**AXL proximity partners in unstimulated human HEK293 cells by BioID**

AXL is a receptor tyrosine kinase of the TAM family whose preferred ligand is GAS6, and it is overexpressed in many cancers. Here AXL was fused to the promiscuous biotin ligase BirA and expressed in HEK293 cells, which normally lack AXL, so that proteins near the receptor became biotinylated and could be captured on streptavidin. Cells expressing BirA alone served as the background control, and neither set of cells was stimulated with GAS6.

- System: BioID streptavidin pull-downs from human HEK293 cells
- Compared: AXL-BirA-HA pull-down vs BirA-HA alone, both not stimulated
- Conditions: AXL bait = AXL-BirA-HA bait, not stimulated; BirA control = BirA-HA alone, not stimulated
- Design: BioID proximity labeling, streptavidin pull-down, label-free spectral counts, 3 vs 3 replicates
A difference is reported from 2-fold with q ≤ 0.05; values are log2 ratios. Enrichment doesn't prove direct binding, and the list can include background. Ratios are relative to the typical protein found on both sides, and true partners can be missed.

Of 285 proteins compared, 42 were enriched.

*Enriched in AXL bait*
symbol,protein_id,protein,log2_ratio,q
AFDN,P55196,Afadin,+6.8,1e-05
AKAP12,Q02952,A-kinase anchor protein 12,+5.8,2e-05
CD2AP,Q9Y5K6,CD2-associated protein,+4.0,0.001
AHNAK,Q09666,Neuroblast differentiation-associated protein AHNAK,+3.7,3e-05
TAGLN2,P37802,Transgelin-2,+3.4,0.003
TUBA1B,P68363,Tubulin alpha-1B chain,+3.2,0.01
CTTN,Q14247,Src substrate cortactin,+3.2,0.005
COPG2,Q9UBF2,Coatomer subunit gamma-2,+3.1,0.002
FLNA,P21333,Filamin-A,+1.5,0.02

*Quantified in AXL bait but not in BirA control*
gene,accession,description,replicates_detected
AXL,P30530,Tyrosine-protein kinase receptor UFO,3/3
EPB41L2,O43491,Band 4.1-like protein 2,3/3
EPB41,P11171,Protein 4.1,3/3
RAI14,Q9P0K7,Ankycorbin,3/3
EPB41L3,Q9Y2J2,Band 4.1-like protein 3,3/3
ERBIN,Q96RT1,Erbin,3/3
SCRIB,Q14160,Protein scribble homolog,3/3
DSG2,Q14126,Desmoglein-2,3/3
UTRN,P46939,Utrophin,3/3
DST,Q03001,Dystonin,3/3
SLC3A2,P08195,Amino acid transporter heavy chain SLC3A2,3/3
ANK3,Q12955,Ankyrin-3,3/3
DLG5,Q8TDM6,Disks large homolog 5,3/3
ADD3,Q9UEY8,Gamma-adducin,3/3
SEPTIN9,Q9UHD8,Septin-9,3/3
SPTAN1,Q13813,"Spectrin alpha chain, non-erythrocytic 1",3/3
WWOX,Q9NZC7,WW domain-containing oxidoreductase,3/3
EPS15L1,Q9UBC2,Epidermal growth factor receptor substrate 15-like 1,3/3
BASP1,P80723,Brain acid soluble protein 1,3/3
SLC1A5,Q15758,Neutral amino acid transporter B(0),3/3
ADD1,P35611,Alpha-adducin,3/3
NIBAN2,Q96TA1,Protein Niban 2,3/3
AHNAK2,Q8IVF2,Protein AHNAK2,3/3
EPB41L5,Q9HCM4,Band 4.1-like protein 5,3/3
CTNND1,O60716,Catenin delta-1,3/3
GAB1,Q13480,GRB2-associated-binding protein 1,3/3
DLG1,Q12959,Disks large homolog 1,3/3
TMPO,P42167,"Lamina-associated polypeptide 2, isoforms beta/gamma",3/3
PHACTR4,Q8IZ21,Phosphatase and actin regulator 4,3/3
PLEKHA5,Q9HAU0,Pleckstrin homology domain-containing family A member 5,3/3
PTPN13,Q12923,Tyrosine-protein phosphatase non-receptor type 13,3/3
CLINT1,Q14677,Clathrin interactor 1,3/3
GOLGB1,Q14789,Golgin subfamily B member 1,3/3

Many of the enriched proteins sit at the cell cortex and at cell–cell junctions: afadin, the band 4.1 family proteins, scribble, erbin, DLG5, desmoglein-2 and ankyrin-3. Because HEK293 cells do not normally make AXL, the AXL detected here is the overexpressed bait fusion. BioID marks proteins that come close to the bait, not only those that bind it directly.